Cavia porcellus ACAT1 (Uncharacterized protein) [H0VSG3]

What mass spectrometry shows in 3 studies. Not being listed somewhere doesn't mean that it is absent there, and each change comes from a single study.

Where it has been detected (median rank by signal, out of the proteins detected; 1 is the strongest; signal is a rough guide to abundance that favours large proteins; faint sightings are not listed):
sclera — rank 350 of 6100 (1 study)
choroid — rank 400 of 6700 (1 study)
retina — rank 480 of 6600 (1 study)
cochlea — rank 410 of 1300 (1 study)

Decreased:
aortic constriction plus isoproterenol heart failure vs sham control [left ventricle free wall of guinea pig hearts]: 1.3x (n=4)